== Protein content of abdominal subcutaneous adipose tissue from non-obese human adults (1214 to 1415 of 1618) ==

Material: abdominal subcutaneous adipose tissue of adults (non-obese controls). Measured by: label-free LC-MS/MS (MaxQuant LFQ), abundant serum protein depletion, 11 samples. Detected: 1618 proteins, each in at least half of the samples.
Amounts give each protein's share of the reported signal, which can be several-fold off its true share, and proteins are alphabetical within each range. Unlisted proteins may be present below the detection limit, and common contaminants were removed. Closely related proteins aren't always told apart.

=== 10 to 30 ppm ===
{"gene": "ABLIM1", "name": "Actin-binding LIM protein 1"}
{"gene": "ACADSB", "name": "Short/branched chain specific acyl-CoA dehydrogenase, mitochondrial"}
{"gene": "ACOT13", "name": "Acyl-coenzyme A thioesterase 13"}
{"gene": "ACSS3", "name": "Acyl-CoA synthetase short-chain family member 3, mitochondrial"}
{"gene": "ACYP2", "name": "Acylphosphatase-2"}
{"gene": "ADIPOQ", "name": "Adiponectin"}
{"gene": "AGPAT2", "name": "1-acyl-sn-glycerol-3-phosphate acyltransferase beta"}
{"gene": "AHCYL1", "name": "S-adenosylhomocysteine hydrolase-like protein 1"}
{"gene": "AIF1", "name": "Allograft inflammatory factor 1"}
{"gene": "AIP", "name": "AH receptor-interacting protein"}
{"gene": "ANK2", "name": "Ankyrin-2"}
{"gene": "ANO6", "name": "Anoctamin-6"}
{"gene": "AP1B1", "name": "AP-1 complex subunit beta-1"}
{"gene": "APOL1", "name": "Apolipoprotein L1"}
{"gene": "ARL6IP1", "name": "ADP-ribosylation factor-like protein 6-interacting protein 1"}
{"gene": "ARPIN", "name": "Arpin"}
{"gene": "ARRB1", "name": "Beta-arrestin-1"}
{"gene": "ATP5F1EP2/ATP5F1E", "name": "ATP synthase subunit epsilon-like protein, mitochondrial"}
{"gene": "ATP5MF", "name": "ATP synthase F(0) complex subunit f, mitochondrial"}
{"gene": "ATP5MK", "name": "ATP synthase F(0) complex subunit k, mitochondrial"}
{"gene": "ATRN", "name": "Attractin"}
{"gene": "BTD", "name": "Biotinidase"}
{"gene": "C4A", "name": "Complement C4-A"}
{"gene": "C4BPA", "name": "C4b-binding protein alpha chain"}
{"gene": "C5", "name": "Complement C5"}
{"gene": "C6", "name": "Complement component C6"}
{"gene": "C7", "name": "Complement component C7"}
{"gene": "CAPRIN1", "name": "Caprin-1"}
{"gene": "CBX1", "name": "Chromobox protein homolog 1"}
{"gene": "CCDC50", "name": "Coiled-coil domain-containing protein 50"}
{"gene": "CD109", "name": "CD109 antigen"}
{"gene": "CERT1", "name": "Ceramide transfer protein"}
{"gene": "CHCHD3", "name": "MICOS complex subunit MIC19"}
{"gene": "CLIC2", "name": "Chloride intracellular channel protein 2"}
{"gene": "CLMP", "name": "CXADR-like membrane protein"}
{"gene": "CMA1", "name": "Chymase"}
{"gene": "COPG1", "name": "Coatomer subunit gamma-1"}
{"gene": "COPS8", "name": "COP9 signalosome complex subunit 8"}
{"gene": "CPT2", "name": "Carnitine O-palmitoyltransferase 2, mitochondrial"}
{"gene": "CRELD1", "name": "Protein disulfide isomerase CRELD1"}
{"gene": "CTSH", "name": "Pro-cathepsin H"}
{"gene": "CYGB", "name": "Cytoglobin"}
{"gene": "DARS1", "name": "Aspartate--tRNA ligase, cytoplasmic"}
{"gene": "DCTN1", "name": "Dynactin subunit 1"}
{"gene": "DHRS1", "name": "Dehydrogenase/reductase SDR family member 1"}
{"gene": "DHX9", "name": "ATP-dependent RNA helicase A"}
{"gene": "DIABLO", "name": "Diablo IAP-binding mitochondrial protein"}
{"gene": "DNAJA2", "name": "DnaJ homolog subfamily A member 2"}
{"gene": "DUT", "name": "Deoxyuridine 5'-triphosphate nucleotidohydrolase, mitochondrial"}
{"gene": "EIF1/EIF1B", "name": "Eukaryotic translation initiation factor 1"}
{"gene": "EIF2S3/EIF2S3B", "name": "Eukaryotic translation initiation factor 2 subunit 3"}
{"gene": "EIF3I", "name": "Eukaryotic translation initiation factor 3 subunit I"}
{"gene": "EIF4B", "name": "Eukaryotic translation initiation factor 4B"}
{"gene": "ELAVL1", "name": "ELAV-like protein 1"}
{"gene": "ENO2", "name": "Gamma-enolase"}
{"gene": "ENOPH1", "name": "Enolase-phosphatase E1"}
{"gene": "ENSA", "name": "Alpha-endosulfine"}
{"gene": "EPB41L1", "name": "Band 4.1-like protein 1"}
{"gene": "EPRS1", "name": "Bifunctional glutamate/proline--tRNA ligase"}
{"gene": "ERO1A", "name": "ERO1-like protein alpha"}
{"gene": "ESYT2", "name": "Extended synaptotagmin-2"}
{"gene": "ETHE1", "name": "Persulfide dioxygenase ETHE1, mitochondrial"}
{"gene": "FUS", "name": "RNA-binding protein FUS"}
{"gene": "GART", "name": "Trifunctional purine biosynthetic protein adenosine-3"}
{"gene": "GBP2", "name": "Guanylate-binding protein 2"}
{"gene": "GLG1", "name": "Golgi apparatus protein 1"}
{"gene": "GORASP2", "name": "Golgi reassembly-stacking protein 2"}
{"gene": "GPD2", "name": "Glycerol-3-phosphate dehydrogenase, mitochondrial"}
{"gene": "GPS1", "name": "COP9 signalosome complex subunit 1"}
{"gene": "GYG1", "name": "Glycogenin-1"}
{"gene": "GYG2", "name": "Glycogenin-2"}
{"gene": "H1-5", "name": "Histone H1.5"}
{"gene": "H2AZ2/H2AZ1", "name": "Histone H2A.V"}
{"gene": "HBZ", "name": "Hemoglobin subunit zeta"}
{"gene": "HCLS1", "name": "Hematopoietic lineage cell-specific protein"}
{"gene": "HMGB2", "name": "High mobility group protein B2"}
{"gene": "HNRNPAB", "name": "Heterogeneous nuclear ribonucleoprotein A/B"}
{"gene": "HRAS/NRAS", "name": "GTPase HRas"}
{"gene": "HSD17B12", "name": "Very-long-chain 3-oxoacyl-CoA reductase"}
{"gene": "HSPA12B", "name": "Heat shock 70 kDa protein 12B"}
{"gene": "HSPA2", "name": "Heat shock-related 70 kDa protein 2"}
{"gene": "HUWE1", "name": "E3 ubiquitin-protein ligase HUWE1"}
{"gene": "IFI30", "name": "Gamma-interferon-inducible lysosomal thiol reductase"}
{"gene": "IGFBP6", "name": "Insulin-like growth factor-binding protein 6"}
{"gene": "ILVBL", "name": "2-hydroxyacyl-CoA lyase 2"}
{"gene": "INF2", "name": "Inverted formin-2"}
{"gene": "ITGA6", "name": "Integrin alpha-6"}
{"gene": "ITIH5", "name": "Inter-alpha-trypsin inhibitor heavy chain H5"}
{"gene": "KGD4", "name": "Alpha-ketoglutarate dehydrogenase component 4"}
{"gene": "KLKB1", "name": "Plasma kallikrein"}
{"gene": "LACTB", "name": "Serine beta-lactamase-like protein LACTB, mitochondrial"}
{"gene": "LAMTOR2", "name": "Ragulator complex protein LAMTOR2"}
{"gene": "LAMTOR3", "name": "Ragulator complex protein LAMTOR3"}
{"gene": "LDHD", "name": "Probable D-lactate dehydrogenase, mitochondrial"}
{"gene": "LIMCH1", "name": "LIM and calponin homology domains-containing protein 1"}
{"gene": "LSM8", "name": "U6 snRNA-associated Sm-like protein LSm8"}
{"gene": "LYPLA1", "name": "Acyl-protein thioesterase 1"}
{"gene": "MACROH2A1", "name": "Core histone macro-H2A.1"}
{"gene": "MIX23", "name": "Protein MIX23"}
{"gene": "MLEC", "name": "Malectin"}
{"gene": "MME", "name": "Neprilysin"}
{"gene": "MPI", "name": "Mannose-6-phosphate isomerase"}
{"gene": "MRPL12", "name": "Large ribosomal subunit protein bL12m"}
{"gene": "MSRA", "name": "Mitochondrial peptide methionine sulfoxide reductase"}
{"gene": "MT-ATP6", "name": "ATP synthase F(0) complex subunit a"}
{"gene": "MXRA7", "name": "Matrix-remodeling-associated protein 7"}
{"gene": "MYOF", "name": "Myoferlin"}
{"gene": "NAPG", "name": "Gamma-soluble NSF attachment protein"}
{"gene": "NASP", "name": "Nuclear autoantigenic sperm protein"}
{"gene": "NDUFA5", "name": "NADH dehydrogenase [ubiquinone] 1 alpha subcomplex subunit 5"}
{"gene": "NDUFA8", "name": "NADH dehydrogenase [ubiquinone] 1 alpha subcomplex subunit 8"}
{"gene": "NDUFS3", "name": "NADH dehydrogenase [ubiquinone] iron-sulfur protein 3, mitochondrial"}
{"gene": "NENF", "name": "Neudesin"}
{"gene": "NHERF2", "name": "Na(+)/H(+) exchange regulatory cofactor NHE-RF2"}
{"gene": "NHLRC2", "name": "NHL repeat-containing protein 2"}
{"gene": "NIBAN1", "name": "Protein Niban 1"}
{"gene": "NRP1", "name": "Neuropilin-1"}
{"gene": "NUCB2", "name": "Nucleobindin-2"}
{"gene": "NUCKS1", "name": "Nuclear ubiquitous casein and cyclin-dependent kinase substrate 1"}
{"gene": "OLFML1", "name": "Olfactomedin-like protein 1"}
{"gene": "OPTN", "name": "Optineurin"}
{"gene": "ORM1", "name": "Alpha-1-acid glycoprotein 1"}
{"gene": "OXSR1", "name": "Serine/threonine-protein kinase OSR1"}
{"gene": "PAFAH1B3", "name": "Platelet-activating factor acetylhydrolase IB subunit alpha1"}
{"gene": "PCOLCE", "name": "Procollagen C-endopeptidase enhancer 1"}
{"gene": "PDCD4", "name": "Programmed cell death protein 4"}
{"gene": "PDCD6", "name": "Programmed cell death protein 6"}
{"gene": "PEF1", "name": "Peflin"}
{"gene": "PFDN4", "name": "Prefoldin subunit 4"}
{"gene": "PICALM", "name": "Phosphatidylinositol-binding clathrin assembly protein"}
{"gene": "PITHD1", "name": "PITH domain-containing protein 1"}
{"gene": "PODXL", "name": "Podocalyxin"}
{"gene": "PPIL1", "name": "Peptidyl-prolyl cis-trans isomerase-like 1"}
{"gene": "PPM1B", "name": "Protein phosphatase 1B"}
{"gene": "PPP1R1A", "name": "Protein phosphatase 1 regulatory subunit 1A"}
{"gene": "PPP1R2/PPP1R2B", "name": "Protein phosphatase inhibitor 2"}
{"gene": "PPT1", "name": "Palmitoyl-protein thioesterase 1"}
{"gene": "PRCP", "name": "Lysosomal Pro-X carboxypeptidase"}
{"gene": "PRMT1", "name": "Protein arginine N-methyltransferase 1"}
{"gene": "PSAT1", "name": "Phosphoserine aminotransferase"}
{"gene": "PSMB10", "name": "Proteasome subunit beta type-10"}
{"gene": "PSMD6", "name": "26S proteasome non-ATPase regulatory subunit 6"}
{"gene": "PXN", "name": "Paxillin"}
{"gene": "PYROXD2", "name": "Pyridine nucleotide-disulfide oxidoreductase domain-containing protein 2"}
{"gene": "RAB21", "name": "Ras-related protein Rab-21"}
{"gene": "RAP1A", "name": "Ras-related protein Rap-1A"}
{"gene": "RCN2", "name": "Reticulocalbin-2"}
{"gene": "REXO2", "name": "Oligoribonuclease, mitochondrial"}
{"gene": "RHOC", "name": "Rho-related GTP-binding protein RhoC"}
{"gene": "RMDN1", "name": "Regulator of microtubule dynamics protein 1"}
{"gene": "RO60", "name": "RNA-binding protein RO60"}
{"gene": "RPA1", "name": "Replication protein A 70 kDa DNA-binding subunit"}
{"gene": "RPE", "name": "Ribulose-phosphate 3-epimerase"}
{"gene": "RPL11", "name": "Large ribosomal subunit protein uL5"}
{"gene": "RPL22", "name": "Large ribosomal subunit protein eL22"}
{"gene": "RPL27", "name": "Large ribosomal subunit protein eL27"}
{"gene": "RPL34", "name": "Large ribosomal subunit protein eL34"}
{"gene": "RPL5", "name": "Large ribosomal subunit protein uL18"}
{"gene": "RPS20", "name": "Small ribosomal subunit protein uS10"}
{"gene": "RRAS2", "name": "Ras-related protein R-Ras2"}
{"gene": "RUVBL1", "name": "RuvB-like 1"}
{"gene": "S100A8", "name": "Protein S100-A8"}
{"gene": "SAA4", "name": "Serum amyloid A-4 protein"}
{"gene": "SACM1L", "name": "Phosphatidylinositol-3-phosphatase SAC1"}
{"gene": "SAE1", "name": "SUMO-activating enzyme subunit 1"}
{"gene": "SEPTIN9", "name": "Septin-9"}
{"gene": "SF3B3", "name": "Splicing factor 3B subunit 3"}
{"gene": "SFPQ", "name": "Splicing factor, proline- and glutamine-rich"}
{"gene": "SGCE", "name": "Epsilon-sarcoglycan"}
{"gene": "SLC25A20", "name": "Mitochondrial carnitine/acylcarnitine carrier protein"}
{"gene": "SORBS3", "name": "Vinexin"}
{"gene": "SQOR", "name": "Sulfide:quinone oxidoreductase, mitochondrial"}
{"gene": "SSR1", "name": "Translocon-associated protein subunit alpha"}
{"gene": "SSR4", "name": "Translocon-associated protein subunit delta"}
{"gene": "STX4", "name": "Syntaxin-4"}
{"gene": "SULT1A4/SULT1A3", "name": "Sulfotransferase 1A4"}
{"gene": "SWAP70", "name": "Switch-associated protein 70"}
{"gene": "SYNPO2", "name": "Synaptopodin-2"}
{"gene": "TANGO2", "name": "Transport and Golgi organization protein 2 homolog"}
{"gene": "TARS1", "name": "Threonine--tRNA ligase 1, cytoplasmic"}
{"gene": "TFAM", "name": "Transcription factor A, mitochondrial"}
{"gene": "TIMM10", "name": "Mitochondrial import inner membrane translocase subunit Tim10"}
{"gene": "TIMM13", "name": "Mitochondrial import inner membrane translocase subunit Tim13"}
{"gene": "TJP1", "name": "Tight junction protein 1"}
{"gene": "TMED9", "name": "Transmembrane emp24 domain-containing protein 9"}
{"gene": "TMOD1", "name": "Tropomodulin-1"}
{"gene": "TRA2B", "name": "Transformer-2 protein homolog beta"}
{"gene": "TRAPPC3", "name": "Trafficking protein particle complex subunit 3"}
{"gene": "TUBA1C", "name": "Tubulin alpha-1C chain"}
{"gene": "UBA5", "name": "Ubiquitin-like modifier-activating enzyme 5"}
{"gene": "UFC1", "name": "Ubiquitin-fold modifier-conjugating enzyme 1"}
{"gene": "USP9X", "name": "Ubiquitin carboxyl-terminal hydrolase 9X"}
{"gene": "YKT6", "name": "Synaptobrevin homolog YKT6"}

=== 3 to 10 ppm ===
{"gene": "AIFM2", "protein": "Ferroptosis suppressor protein 1"}
{"gene": "CAB39", "protein": "Calcium-binding protein 39"}
{"gene": "DNAJC8", "protein": "DnaJ homolog subfamily C member 8"}
{"gene": "HMGN2", "protein": "Non-histone chromosomal protein HMG-17"}
{"gene": "NAE1", "protein": "NEDD8-activating enzyme E1 regulatory subunit"}
{"gene": "NMT1", "protein": "Glycylpeptide N-tetradecanoyltransferase 1"}
{"gene": "RPS4X", "protein": "Small ribosomal subunit protein eS4, X isoform"}
{"gene": "SGCD", "protein": "Delta-sarcoglycan"}
{"gene": "SNRPF", "protein": "Small nuclear ribonucleoprotein F"}